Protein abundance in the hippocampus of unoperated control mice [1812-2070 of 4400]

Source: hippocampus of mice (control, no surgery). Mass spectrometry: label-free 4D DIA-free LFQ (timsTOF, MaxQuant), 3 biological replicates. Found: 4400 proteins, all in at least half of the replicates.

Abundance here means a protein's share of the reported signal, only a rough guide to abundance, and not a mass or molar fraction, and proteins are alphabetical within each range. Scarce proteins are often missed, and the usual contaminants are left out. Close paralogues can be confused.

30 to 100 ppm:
Acaca (Acetyl-CoA carboxylase 1); Acot11 (Acyl-coenzyme A thioesterase 11); Acsl3 (Fatty acid CoA ligase Acsl3); Acss1 (Acetyl-coenzyme A synthetase 2-like, mitochondrial); Acss2 (Acetyl-coenzyme A synthetase, cytoplasmic); Adgrl3 (Adhesion G protein-coupled receptor L3); Adnp (Activity-dependent neuroprotector homeobox protein); Adrm1 (Proteasomal ubiquitin receptor ADRM1); Ago2 (Protein argonaute-2).
Agrn (Agrin); Ajm1 (Apical junction component 1 homolog); Akr1e2 (1,5-anhydro-D-fructose reductase); Alad (Delta-aminolevulinic acid dehydratase); Aldh18a1 (Delta-1-pyrroline-5-carboxylate synthase); Anln (Anillin); Anxa2 (Annexin A2); Apex1 (DNA repair nuclease/redox regulator APEX1); Api5 (Apoptosis inhibitor 5).
Apmap (Adipocyte plasma membrane-associated protein); Appl2 (DCC-interacting protein 13-beta); Arfip2 (Arfaptin-2); Arhgap21 (Rho GTPase-activating protein 21); Arl6ip5 (PRA1 family protein 3); Arl8b (ADP-ribosylation factor-like protein 8B); Armc10 (Armadillo repeat-containing protein 10); Asap2 (Arf-GAP with SH3 domain, ANK repeat and PH domain-containing protein 2); Asl (Argininosuccinate lyase).
Asns (Asparagine synthetase [glutamine-hydrolyzing]); Aspa (Aspartoacylase); Atg3 (Ubiquitin-like-conjugating enzyme ATG3); Atg7 (Ubiquitin-like modifier-activating enzyme ATG7); Bcas3 (BCAS3 microtubule associated cell migration factor); Bltp3b (Bridge-like lipid transfer protein family member 3B); Btbd17 (BTB/POZ domain-containing protein 17); C1qb (Complement C1q subcomponent subunit B); C1qc (Complement C1q subcomponent subunit C).
C3 (Complement C3); Cacna1a (Voltage-dependent P/Q-type calcium channel subunit alpha-1A); Cacnb1 (Voltage-dependent L-type calcium channel subunit beta-1); Camsap2 (Calmodulin-regulated spectrin-associated protein 2); Capn5 (Calpain-5); Capza1 (F-actin-capping protein subunit alpha-1); Ccdc47 (PAT complex subunit CCDC47); Cdc42bpa (Serine/threonine-protein kinase MRCK alpha); Cdipt (CDP-diacylglycerol--inositol 3-phosphatidyltransferase).
Cdkl5 (Cyclin-dependent kinase-like 5); Cdv3 (Protein CDV3); Chgb (Secretogranin-1); Ckap4 (Cytoskeleton-associated protein 4); Clvs1 (Clavesin-1); Clybl (Citramalyl-CoA lyase, mitochondrial); Cmpk2 (UMP-CMP kinase 2, mitochondrial); Cnbp (CCHC-type zinc finger nucleic acid binding protein); Cope (Coatomer subunit epsilon).
Cpm (Carboxypeptidase M); Cpne1 (Copine-1); Csnk1d (Casein kinase I isoform delta); Ctnna1 (Catenin alpha-1); Cul4b (Cullin-4B); Cyld (Ubiquitin carboxyl-terminal hydrolase CYLD); Dag1 (Dystroglycan 1); Dctn3 (Dynactin subunit 3); Dip2a (Disco-interacting protein 2 homolog A).
Dlgap2 (Disks large-associated protein 2); Dnaja3 (DnaJ homolog subfamily A member 3, mitochondrial); Dnajb11 (DnaJ homolog subfamily B member 11); Dnajc11 (DnaJ homolog subfamily C member 11); Drg2 (Developmentally-regulated GTP-binding protein 2); Echdc1 (Ethylmalonyl-CoA decarboxylase); Ecpas (Proteasome adapter and scaffold protein ECM29); Eif3m (Eukaryotic translation initiation factor 3 subunit M); Eipr1 (EARP and GARP complex-interacting protein 1).
Elfn2 (Protein phosphatase 1 regulatory subunit 29); Elp1 (Elongator complex protein 1); Emd (Emerin); Ephb2 (Ephrin type-B receptor 2); Eps15 (Epidermal growth factor receptor substrate 15); Erc1 (ELKS/Rab6-interacting/CAST family member 1); Ergic1 (Endoplasmic reticulum-Golgi intermediate compartment protein 1); Etf1 (Eukaryotic peptide chain release factor subunit 1); Ewsr1 (RNA-binding protein EWS).
Exoc3 (Exocyst complex component 3); Exoc6b (Exocyst complex component 6B); Fahd1 (Oxaloacetate tautomerase FAHD1, mitochondrial); Faim2 (Protein lifeguard 2); Fam177a1 (Protein FAM177A1); Fbxo41 (F-box only protein 41); Fmn2 (Formin-2); Fmnl2 (Formin-like protein 2); Fnbp1 (Formin-binding protein 1).
Frrs1l (DOMON domain-containing protein FRRS1L); Fry (Protein furry homolog); Gaa (Lysosomal alpha-glucosidase); Gabarapl2 (Gamma-aminobutyric acid receptor-associated protein-like 2); Gabrb1 (Gamma-aminobutyric acid receptor subunit beta-1); Gabrb2 (Gamma-aminobutyric acid receptor subunit beta-2); Galk1 (Galactokinase); Gatd1 (Glutamine amidotransferase-like class 1 domain-containing protein 1); Gclm (Glutamate--cysteine ligase regulatory subunit).
Gdpd1 (Lysophospholipase D GDPD1); Gfm1 (Elongation factor G, mitochondrial); Gga3 (ADP-ribosylation factor-binding protein GGA3); Gmpr (GMP reductase 1); Gnai3 (Guanine nucleotide-binding protein G(i) subunit alpha-3); Gnl1 (Guanine nucleotide-binding protein-like 1); Gpx1 (Glutathione peroxidase 1); Grm1 (Metabotropic glutamate receptor 1); Grpel1 (GrpE protein homolog 1, mitochondrial).
Gss (Glutathione synthetase); Gstz1 (Maleylacetoacetate isomerase); H2az2/H2az1 (Histone H2A.V); Hapln4 (Hyaluronan and proteoglycan link protein 4); Hnrnpf (Heterogeneous nuclear ribonucleoprotein F); Hsd17b11 (Estradiol 17-beta-dehydrogenase 11); Hycc2 (Hyccin 2); Ipo9 (Importin-9); Iqsec3 (IQ motif and SEC7 domain-containing protein 3).
Iscu (Iron-sulfur cluster assembly enzyme ISCU); Isoc2a (Isochorismatase domain-containing protein 2A); Jam3 (Junctional adhesion molecule C); Kcnd2 (A-type voltage-gated potassium channel KCND2); Kcnd3 (A-type voltage-gated potassium channel KCND3); Kctd16 (BTB/POZ domain-containing protein KCTD16); Kctd4 (BTB/POZ domain-containing protein KCTD4); Ksr1 (Kinase suppressor of Ras 1); Ktn1 (Kinectin).
Lactb (Serine beta-lactamase-like protein LACTB, mitochondrial); Lamc1 (Laminin subunit gamma-1); Larp1 (La-related protein 1); Lin7c (Protein lin-7 homolog C); Lmtk3 (Serine/threonine-protein kinase LMTK3); Lrpap1 (Alpha-2-macroglobulin receptor-associated protein); Macroh2a2 (Core histone macro-H2A.2); Map2k6 (Dual specificity mitogen-activated protein kinase kinase 6); Map7d1 (MAP7 domain-containing protein 1).
Map7d2 (MAP7 domain-containing protein 2); Mapk9 (Mitogen-activated protein kinase 9); Marcksl1 (MARCKS-related protein); Mical3 ([F-actin]-monooxygenase MICAL3); Mlf2 (Myeloid leukemia factor 2); Mob4 (MOB-like protein phocein); Msn (Moesin); Mtnd1 (NADH-ubiquinone oxidoreductase chain 1); Mtnd5 (NADH-ubiquinone oxidoreductase chain 5).
Nans (N-acetylneuraminate-9-phosphate synthase); Ndufa3 (NADH dehydrogenase [ubiquinone] 1 alpha subcomplex subunit 3); Nectin1 (Nectin-1); Neo1 (Neogenin); Nfu1 (NFU1 iron-sulfur cluster scaffold homolog, mitochondrial); Nif3l1 (NIF3-like protein 1); Nipsnap3b (Protein NipSnap homolog 3B); Nit1 (Deaminated glutathione amidase); Nln (Neurolysin, mitochondrial).
Nop58 (Nucleolar protein 58); Numa1 (Nuclear mitotic apparatus protein 1); Nup98 (Nuclear pore complex protein Nup98-Nup96); Nwd2 (NACHT and WD repeat domain-containing protein 2); Oplah (5-oxoprolinase); Pdpk1 (3-phosphoinositide-dependent protein kinase 1); Pgls (6-phosphogluconolactonase); Pgm3 (Phosphoacetylglucosamine mutase); Pgrmc2 (Membrane-associated progesterone receptor component 2).
Pitrm1 (Presequence protease, mitochondrial); Plcg1 (1-phosphatidylinositol 4,5-bisphosphate phosphodiesterase gamma-1); Pllp (Plasmolipin); Pmpca (Mitochondrial-processing peptidase subunit alpha); Ppp1r1a (Protein phosphatase 1 regulatory subunit 1A); Ppp1r2 (Protein phosphatase inhibitor 2); Ppp2r5a (Serine/threonine-protein phosphatase 2A 56 kDa regulatory subunit alpha isoform); Ppp6c (Serine/threonine-protein phosphatase 6 catalytic subunit); Ppp6r2 (Serine/threonine-protein phosphatase 6 regulatory subunit 2).
Ppp6r3 (Serine/threonine-protein phosphatase 6 regulatory subunit 3); Prkag2 (5'-AMP-activated protein kinase subunit gamma-2); Prkar1b (cAMP-dependent protein kinase type I-beta regulatory subunit); Prune1 (Exopolyphosphatase PRUNE1); Psd (PH and SEC7 domain-containing protein 1); Psmb7 (Proteasome subunit beta type-7); Psmd8 (26S proteasome non-ATPase regulatory subunit 8); Ptk2 (Focal adhesion kinase 1); Ptpn9 (Tyrosine-protein phosphatase non-receptor type 9).
Rab11fip5 (Rab11 family-interacting protein 5); Rab12 (Ras-related protein Rab-12); Rab8a (Ras-related protein Rab-8A); Rabl6 (Rab-like protein 6); Rasa3 (Ras GTPase-activating protein 3); Rcc2 (Protein RCC2); Rgs17 (Regulator of G-protein signaling 17); Rgs7bp (Regulator of G-protein signaling 7-binding protein); Rnf14 (E3 ubiquitin-protein ligase RNF14).
Rpl13a (Large ribosomal subunit protein uL13); Rpl18a (Large ribosomal subunit protein eL20); Rpl26 (Large ribosomal subunit protein uL24); Rpl31 (Large ribosomal subunit protein eL31); Rpl32 (Large ribosomal subunit protein eL32); Rps17 (Small ribosomal subunit protein eS17); Rps26 (Small ribosomal subunit protein eS26); Rptor (Regulatory-associated protein of mTOR); Rragc (Ras-related GTP-binding protein C).
RTRAF (RNA transcription, translation and transport factor protein); Sarnp (SAP domain-containing ribonucleoprotein); Sccpdh (Saccharopine dehydrogenase-like oxidoreductase); Scfd1 (Sec1 family domain-containing protein 1); Scp2 (Sterol carrier protein 2); Sf1 (Splicing factor 1); Sf3a1 (Splicing factor 3A subunit 1); Sgtb (Small glutamine-rich tetratricopeptide repeat-containing protein beta); Shroom2 (Protein Shroom2).
Sipa1l3 (Signal-induced proliferation-associated 1-like protein 3); Slc25a1 (Tricarboxylate transport protein, mitochondrial); Slc25a10 (Mitochondrial dicarboxylate carrier); Slc25a25 (Mitochondrial adenyl nucleotide antiporter SLC25A25); Slc25a31 (ADP/ATP translocase 4); Slc27a4 (Long-chain fatty acid transport protein 4); Slc6a7 (Sodium-dependent proline transporter); Smap2 (Stromal membrane-associated protein 2); Smarcc2 (SWI/SNF complex subunit SMARCC2).
Snx4 (Sorting nexin-4); Sord (Sorbitol dehydrogenase); Spart (Spartin); Srsf5 (Serine/arginine-rich splicing factor 5); Stk11 (Serine/threonine-protein kinase STK11); Stk39 (STE20/SPS1-related proline-alanine-rich protein kinase); Stoml2 (Stomatin-like protein 2, mitochondrial); Stub1 (E3 ubiquitin-protein ligase CHIP); Sub1 (Activated RNA polymerase II transcriptional coactivator p15).
Sumo2 (Small ubiquitin-related modifier 2); Syt12 (Synaptotagmin-12); Tagln (Transgelin); Taok1 (Serine/threonine-protein kinase TAO1); Tars3 (Threonine--tRNA ligase 2, cytoplasmic); Tenm4 (Teneurin-4); Timm29 (Mitochondrial import inner membrane translocase subunit Tim29); Timm8a1 (Mitochondrial import inner membrane translocase subunit Tim8 A); Tm9sf2 (Transmembrane 9 superfamily member 2).
Tmem65 (Transmembrane protein 65); Tmx2 (Thioredoxin-related transmembrane protein 2); Tmx3 (Protein disulfide-isomerase TMX3); Tmx4 (Thioredoxin-related transmembrane protein 4); Tnik (Traf2 and NCK-interacting protein kinase); Tnpo2 (Transportin-2); Tnpo3 (Transportin-3); Tpd52 (Tumor protein D52); Trappc3 (Trafficking protein particle complex subunit 3).
Trim32 (E3 ubiquitin-protein ligase TRIM32); Trrap (Transformation/transcription domain-associated protein); Tsnax (Translin-associated protein X); Ttll12 (Tubulin--tyrosine ligase-like protein 12); Ttn (Titin); Tubb1 (Tubulin beta-1 chain); Txn2 (Thioredoxin, mitochondrial); Txnrd1 (Thioredoxin reductase 1, cytoplasmic); Uba6 (Ubiquitin-like modifier-activating enzyme 6).
Ube2i (SUMO-conjugating enzyme UBC9); Usp46 (Ubiquitin carboxyl-terminal hydrolase 46); Vat1l (Synaptic vesicle membrane protein VAT-1 homolog-like); Wasf3 (Actin-binding protein WASF3); Washc2 (WASH complex subunit 2); Washc5 (WASH complex subunit 5); Wwc2 (Protein WWC2).